## Homo sapiens SMYD5, Protein-lysine N-trimethyltransferase SMYD5 (entries 1 to 243 of 486)

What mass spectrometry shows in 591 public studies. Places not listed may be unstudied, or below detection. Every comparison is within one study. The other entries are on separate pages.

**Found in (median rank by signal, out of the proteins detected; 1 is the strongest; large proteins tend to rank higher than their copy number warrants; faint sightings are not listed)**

* lens [no. 340 of 880 (2 studies, 280 to 390)]
* 1321N1 cells [no. 1200 of 11000 (1 study)]
* DU145 cells [no. 1100 of 6000 (1 study)]
* cultured adipocytes [no. 1100 of 6000 (1 study)]
* HEL cells [no. 1300 of 5500 (1 study)]
* KM12C cells [no. 1500 of 6800 (1 study)]
* HPNE cells [no. 1400 of 4900 (1 study)]
* melanoma cells [no. 1800 of 7400 (1 study)]
* iPS cells [no. 1800 of 7100 (2 studies, 1500 to 2000)]
* A549-ACE2 cells (Homo sapiens with Severe acute respiratory syndrome-related coronavirus) [no. 1600 of 5700 (1 study)]
* hESC-derived organoids [no. 1800 of 7200 (1 study)]
* KM12SM cells [no. 1800 of 6700 (1 study)]
* SK-MEL-147 cells [no. 2100 of 8000 (1 study)]
* choroid plexus organoids [no. 2000 of 6300 (1 study)]
* U2OS cells [no. 1900 of 5400 (17 studies, middle half 1500 to 2500)]
* H9 embryonic stem cells [no. 1700 of 4600 (1 study)]
* EA.hy926 cells [no. 2300 of 7900 (2 studies)]
* NCI-H1975 cells [no. 2300 of 7900 (1 study)]
* HepG2 cells [no. 2100 of 6700 (17 studies, middle half 1700 to 3300)]
* skeletal muscle [no. 1700 of 4400 (4 studies, 1600 to 1900)]
* IMR-90 cells [no. 2300 of 7500 (1 study)]
* NCI-H292 cells [no. 2100 of 6000 (1 study)]
* GP2d cells [no. 2200 of 6700 (1 study)]
* iPSC-derived cardiomyocyte differentiation culture [no. 1800 of 4400 (1 study)]
* telencephalic organoids [no. 2100 of 5900 (1 study)]
* A2780 cells [no. 2400 of 7300 (3 studies, 2100 to 3800)]
* white matter [no. 2400 of 6900 (1 study)]
* HPAC cells [no. 2200 of 6100 (1 study)]
* trophectoderm-like cells [no. 2700 of 8600 (1 study)]
* BLM cells [no. 2600 of 7700 (1 study)]
* Jurkat cells [no. 2300 of 6500 (13 studies, middle half 2100 to 2800)]
* SW1463 cells [no. 2700 of 8600 (1 study)]
* K029A cells [no. 2400 of 6600 (1 study)]
* NLF cells [no. 1800 of 3600 (1 study)]
* H1792 cells [no. 1600 of 2900 (1 study)]
* AML cells [no. 2500 of 6600 (1 study)]
* low-grade serous ovarian cancer cells [no. 1800 of 3400 (1 study)]
* HT-29 cells [no. 2900 of 9100 (3 studies, 2700 to 3600)]
* UT-7 cells [no. 2300 of 5900 (1 study)]
* A-498 cells [no. 2200 of 5300 (2 studies, 1900 to 2500)]
* H441 cells [no. 2700 of 7700 (2 studies, 2300 to 3100)]
* exocrine pancreas [no. 2600 of 6700 (1 study)]
* lentoid bodies [no. 2900 of 8700 (1 study)]
* Caki-2 cells [no. 1800 of 3300 (1 study)]
* myocardium [no. 2500 of 6000 (1 study)]
* HCT-15 cells [no. 2300 of 5400 (1 study)]
* pancreatic cancer cells [no. 2700 of 7000 (2 studies, 2400 to 3000)]
* SNU-C5 cells (Homo sapiens with Escherichia coli) [no. 3100 of 9100 (1 study)]
* iPSC-derived myoblasts [no. 2400 of 5700 (1 study)]
* A673 cells [no. 2500 of 5900 (2 studies, 2200 to 2800)]
* 2-cell embryo [no. 2500 of 6100 (1 study)]
* MCF-7 cells [no. 2700 of 6900 (13 studies, middle half 2500 to 3300)]
* medulloblastoma [no. 2900 of 7700 (2 studies, 2800 to 2900)]
* medulloblastoma tumor [no. 3000 of 8300 (1 study)]
* Panc-1 cells [no. 2700 of 6600 (5 studies, 2200 to 4400)]
* memory T cells [no. 2400 of 5500 (1 study)]
* NIH:OVCAR-3 cells [no. 2300 of 4900 (1 study)]
* A549 cells (Homo sapiens with Influenza B virus) [no. 2400 of 5300 (1 study)]
* ES-2 cells [no. 2300 of 4800 (1 study)]
* HUVEC-CS cells [no. 2600 of 5900 (1 study)]
* A549 cells (Homo sapiens with Simian adenovirus Y25 with Severe acute respiratory syndrome coronavirus 2) [no. 2700 of 6400 (1 study)]
* ACHN cells [no. 1900 of 3400 (1 study)]
* induced pluripotent stem cells [no. 2900 of 7800 (12 studies, middle half 2500 to 3400)]
* MNT-1 cells [no. 2500 of 5800 (2 studies, 2100 to 3000)]
* T24 cells [no. 2900 of 7700 (2 studies, 2900 to 3000)]
* DLD-1 cells [no. 3200 of 8900 (3 studies, 2400 to 3400)]
* RCC4 cells [no. 2700 of 6300 (1 study)]
* Caki-1 cells [no. 2000 of 3400 (1 study)]
* MO3.13 cells [no. 1900 of 3200 (1 study)]
* left ventricle myocardium [no. 1700 of 2700 (1 study)]
* prostate cancer cells [no. 3300 of 9600 (1 study)]
* BT40 cells [no. 2300 of 4600 (1 study)]
* JeKo-1 cells [no. 2500 of 5500 (1 study)]
* iPSC-derived neurons [no. 2900 of 7500 (4 studies, 2600 to 3200)]
* MOLT-4 cells [no. 2500 of 5600 (2 studies, 2300 to 2700)]
* mesenchymal stem cells [no. 2800 of 6900 (2 studies, 2600 to 3100)]
* Caco-2 cells (Homo sapiens with Severe acute respiratory syndrome coronavirus 2) [no. 2400 of 4900 (3 studies, 1900 to 3000)]
* prostate cancer organoids [no. 2900 of 7100 (1 study)]
* H1299 cells [no. 3000 of 7500 (2 studies, 2200 to 3800)]
* AsPC-1 cells [no. 2800 of 6700 (1 study)]
* RKO cells [no. 2600 of 5900 (7 studies, 2100 to 4600)]
* Caco-2 cells [no. 2500 of 5200 (5 studies, 1900 to 2900)]
* prostate tumor orthograft (Homo sapiens with Mus musculus) [no. 1900 of 3100 (1 study)]
* HEK293A cells [no. 2300 of 4400 (1 study)]
* naive T cells [no. 2500 of 5400 (1 study)]
* lymphoma cell lines [no. 3300 of 9100 (1 study)]
* PC-3 cells [no. 3000 of 7500 (5 studies, 2100 to 3900)]
* SNU-C5 cells [no. 3100 of 8000 (1 study)]
* SK-OV-3 cells [no. 2400 of 4900 (2 studies, 1800 to 3100)]
* KG-1 cells [no. 2700 of 6000 (1 study)]
* UM-UC-3 cells [no. 2500 of 5200 (1 study)]
* SW480 cells [no. 3200 of 8200 (4 studies, 1300 to 3400)]
* induced neurons [no. 3300 of 8700 (2 studies, 3000 to 3700)]
* myotubes [no. 2500 of 4800 (1 study)]
* K562 cells [no. 3000 of 6900 (17 studies, middle half 2700 to 3500)]
* HT-1080 cells [no. 2600 of 5000 (5 studies, 2000 to 5000)]
* KURAMOCHI cells [no. 2600 of 5100 (1 study)]
* Panc 10.05 cells [no. 2700 of 5500 (1 study)]
* PLB-985 cells [no. 2800 of 5900 (1 study)]
* perirhinal cortex [no. 2500 of 4900 (1 study)]
* medulla oblongata [no. 2000 of 2900 (1 study)]
* HCCLM3 cells [no. 2800 of 5800 (1 study)]
* IGROV1 cells [no. 2600 of 5200 (1 study)]
* SET-2 cells [no. 2800 of 5900 (1 study)]
* PSN1 cells [no. 3500 of 8900 (1 study)]
* SK-HEP-1 cells [no. 2200 of 3600 (1 study)]
* JHOC-5 cells [no. 3100 of 6900 (2 studies, 2800 to 3300)]
* giant cell tumor of bone cells [no. 3100 of 7000 (1 study)]
* cerebral cortex [no. 2700 of 5500 (3 studies, 2400 to 3600)]
* HEK293T cells [no. 3000 of 6400 (25 studies, middle half 2500 to 3600)]
* entorhinal cortex [no. 2600 of 4800 (1 study)]
* HaCaT cells [no. 3400 of 8400 (3 studies, 3200 to 3700)]
* OECM-1 cells [no. 3000 of 6700 (1 study)]
* OCI-AML3 cells [no. 2700 of 5200 (2 studies, 2000 to 3400)]
* retinal pigment epithelium [no. 3100 of 7100 (1 study)]
* OVSAHO cells [no. 2600 of 5000 (1 study)]
* umbilical vein endothelial cells [no. 3000 of 6500 (1 study)]
* HEK293T cells (Homo sapiens with Severe acute respiratory syndrome coronavirus 2) [no. 2700 of 5200 (1 study)]
* Ewing sarcoma xenograft tumors (Homo sapiens with Mus musculus) [no. 2800 of 5600 (1 study)]
* MOLM-13 cells [no. 3300 of 7600 (2 studies, 3000 to 3600)]
* CHME3 cells [no. 2300 of 3800 (1 study)]
* KG-1a cells [no. 2900 of 6000 (1 study)]
* ECRF24 cells [no. 2200 of 3300 (1 study)]
* SW1990 cells [no. 3200 of 7000 (1 study)]
* HL-60 cells [no. 2900 of 5700 (3 studies, 1700 to 3000)]
* Capan-2 cells [no. 2700 of 4900 (1 study)]
* MelJuSo cells [no. 3100 of 6700 (1 study)]
* PEER cells [no. 2200 of 3400 (1 study)]
* LPS141 cells [no. 3100 of 6600 (1 study)]
* A549 cells [no. 3100 of 6700 (22 studies, middle half 2400 to 3500)]
* BT-474 cells [no. 2900 of 5800 (4 studies, 1800 to 3200)]
* frontal cortex [no. 2500 of 4100 (3 studies, 2200 to 4400)]
* Huh7 cells [no. 3400 of 7600 (7 studies, 2500 to 4200)]
* HEK293 Flp-In cells [no. 3500 of 8400 (1 study)]
* A431 cells [no. 3400 of 8000 (2 studies, 2000 to 4900)]
* CaOV3 cells [no. 2700 of 5000 (1 study)]
* substantia nigra [no. 2700 of 5000 (2 studies, 2100 to 3400)]
* NCI-H2030 cells [no. 2900 of 5600 (2 studies, 2600 to 3200)]
* LUHMES cells [no. 2700 of 4700 (2 studies, 2500 to 2800)]
* SaOS-2 cells [no. 2800 of 5400 (2 studies, 2000 to 3700)]
* A549 cells (Homo sapiens with Influenza A virus) [no. 3300 of 7100 (4 studies, 2600 to 5700)]
* temporal cortex [no. 2700 of 4800 (2 studies, 2600 to 2800)]
* MDA-MB-231 cells [no. 2900 of 5600 (19 studies, middle half 2300 to 3500)]
* cervical squamous cell carcinoma cells [no. 3100 of 6300 (1 study)]
* synovial fibroblasts [no. 3000 of 6000 (1 study)]
* low-grade serous ovarian carcinoma cell lines [no. 2900 of 5500 (1 study)]
* patient-derived tumoroids [no. 3200 of 6600 (1 study)]
* MIA PaCa-2 cells [no. 3100 of 6100 (8 studies, middle half 2800 to 3300)]
* MCF10A cells [no. 3400 of 7400 (3 studies, 2800 to 4900)]
* C3A cells [no. 2300 of 3400 (1 study)]
* blastocyst [no. 3000 of 5800 (1 study)]
* N/TERT keratinocytes [no. 2700 of 4700 (1 study)]
* NB4 cells [no. 3100 of 6000 (1 study)]
* liver spheroids [no. 3000 of 5900 (1 study)]
* TIG-3 cells [no. 3200 of 6700 (1 study)]
* LX-2 cells [no. 3400 of 7300 (2 studies, 3300 to 3500)]
* MEG-01 cells [no. 3400 of 7400 (1 study)]
* stem cell-derived cardiomyocyte aggregates [no. 2500 of 4000 (1 study)]
* LGG275 astrocytoma cells [no. 2900 of 5300 (1 study)]
* LS180 cells [no. 4200 of 11000 (1 study)]
* QBI-293 cells [no. 3300 of 7000 (1 study)]
* HEL92.1.7 cells [no. 3100 of 5800 (1 study)]
* BeWo b30 cells [no. 2500 of 4000 (1 study)]
* neural progenitor cells [no. 3400 of 7300 (3 studies, 2200 to 3600)]
* SK-BR-3 cells [no. 3000 of 5600 (1 study)]
* kidney tubular epithelial cells [no. 3800 of 9200 (1 study)]
* SW620 cells [no. 3300 of 6800 (3 studies, 1400 to 3900)]
* U251 cells [no. 3300 of 6600 (2 studies, 2700 to 3800)]
* SK-MEL-28 cells [no. 4200 of 11000 (1 study)]
* HUVEC [no. 3500 of 7500 (4 studies, 2600 to 4200)]
* Flp-In 293 cells [no. 3500 of 7700 (1 study)]
* HepAD38 cells [no. 2700 of 4400 (1 study)]
* A375 cells [no. 3200 of 6200 (9 studies, middle half 3000 to 3900)]
* Kasumi-1 cells [no. 2900 of 5200 (2 studies, 2900 to 3000)]
* MDA-MB-415 cells [no. 2600 of 4000 (1 study)]
* HEK293 cells [no. 3400 of 7100 (27 studies, middle half 2900 to 4000)]
* osteosarcoma cells [no. 3400 of 7100 (1 study)]
* embryonic stem cells [no. 3700 of 8100 (4 studies, 2500 to 5200)]
* Flp-In T-REx 293 cells [no. 3700 of 8300 (1 study)]
* U-87 MG cells [no. 3600 of 7900 (2 studies, 2800 to 4500)]
* cardiac organoids [no. 3300 of 6600 (1 study)]
* NCI-H1568 cells [no. 3500 of 7200 (1 study)]
* SK-MEL-2 cells [no. 3300 of 6600 (1 study)]
* A549 cells (Homo sapiens with Human adenovirus C serotype 5) [no. 3100 of 5600 (1 study)]
* left ventricle [no. 3200 of 6200 (3 studies, 2900 to 4200)]
* SKM-1 cells [no. 3200 of 6000 (1 study)]
* U1 cells (Homo sapiens with Human immunodeficiency virus 1) [no. 3300 of 6400 (1 study)]
* 22Rv1 cells [no. 3400 of 7000 (2 studies, 3300 to 3600)]
* peripheral blood mononuclear cells [no. 3300 of 6300 (3 studies, 3200 to 3400)]
* glioblastoma cells [no. 3500 of 7200 (3 studies, 3300 to 3600)]
* cancer cell lines [no. 3400 of 6900 (2 studies, 3000 to 3900)]
* germinal vesicle oocytes [no. 3200 of 6000 (1 study)]
* KM12 cells [no. 3400 of 6700 (1 study)]
* CA1 region of hippocampus [no. 3000 of 5300 (1 study)]
* HCT116 cells [no. 3300 of 6500 (20 studies, middle half 2600 to 3600)]
* pluripotent stem cell-derived neurons [no. 2700 of 4100 (1 study)]
* cortical organoids [no. 2900 of 4900 (4 studies, 2300 to 3500)]
* foreskin fibroblasts [no. 3600 of 7200 (1 study)]
* BJ-5ta cells [no. 3400 of 6400 (1 study)]
* pancreatic islets [no. 3500 of 6900 (1 study)]
* colon cancer cells [no. 3300 of 6100 (1 study)]
* SH-SY5Y cells [no. 3600 of 7500 (11 studies, middle half 3400 to 4300)]
* PL-21 cells [no. 3200 of 5700 (1 study)]
* A549-ACE2 cells (Homo sapiens with Severe acute respiratory syndrome coronavirus 2) [no. 3200 of 5700 (3 studies, 1600 to 3200)]
* GAMG cells [no. 3500 of 7000 (2 studies, 2400 to 4600)]
* sperm [no. 3000 of 5000 (3 studies, 3000 to 4100)]
* dermal microvascular endothelial cells [no. 3500 of 6700 (2 studies, 3300 to 3600)]
* mammary epithelial and breast cancer cell lines [no. 2800 of 4300 (1 study)]
* lung [no. 4000 of 8800 (3 studies, 2300 to 4400)]
* bone marrow stromal stem cells [no. 2600 of 3700 (1 study)]
* A549-ACE2 cells [no. 3200 of 5700 (3 studies, 1600 to 3500)]
* osteoblasts [no. 3600 of 7100 (1 study)]
* OCI-AML2 cells [no. 3100 of 5200 (2 studies, 2700 to 3500)]
* keratinocytes [no. 2700 of 4000 (1 study)]
* NB1 cells [no. 3900 of 8300 (2 studies, 3200 to 4500)]
* OCI-Ly1 cells [no. 3800 of 7900 (1 study)]
* SK-N-BE(2) cells [no. 3500 of 6600 (2 studies, 3200 to 3700)]
* LM2 cells [no. 3600 of 7100 (1 study)]
* brain endothelial cells [no. 4000 of 8500 (1 study)]
* dentate gyrus [no. 3000 of 4900 (1 study)]
* pluripotent stem cells [no. 3200 of 5600 (1 study)]
* bone marrow mesenchymal stem cells [no. 3600 of 7100 (1 study)]
* LS1034 cells [no. 3800 of 7900 (1 study)]
* pancreatic duct-like organoids [no. 3000 of 5000 (2 studies, 2500 to 3600)]
* anterior lens capsule [no. 3200 of 5500 (1 study)]
* cultured cancer cells [no. 3900 of 8300 (1 study)]
* skin organoid epidermis [no. 3600 of 7100 (1 study)]
* U-937 cells [no. 3400 of 6100 (4 studies, 2800 to 4200)]
* SD-1 cells [no. 3300 of 5700 (1 study)]
* RS4;11 cells [no. 3300 of 5800 (1 study)]
* bone marrow mesenchymal stromal cells [no. 3300 of 5800 (1 study)]
* heart [no. 2800 of 4200 (1 study)]
* THP-1 macrophages [no. 3200 of 5500 (1 study)]
* 293T cells (Homo sapiens with Severe acute respiratory syndrome coronavirus 2) [no. 3800 of 7600 (1 study)]
* 293T cells [no. 3800 of 7600 (1 study)]
* A549-hACE2 cells (Homo sapiens with Severe acute respiratory syndrome coronavirus 2) [no. 3600 of 6700 (1 study)]
* liver [no. 3300 of 5600 (3 studies, 2600 to 3300)]
* cerebral organoids [no. 3500 of 6500 (6 studies, 1600 to 4100)]
* Huh7 xenograft tumor (Homo sapiens with Mus musculus) [no. 2900 of 4400 (1 study)]
* NCI-H660 cells [no. 4200 of 9500 (1 study)]
* MEL202 R625G-DEG cells [no. 3900 of 7900 (1 study)]
* OPM-2 cells [no. 3900 of 8100 (1 study)]
* left atrium [no. 3200 of 5300 (1 study)]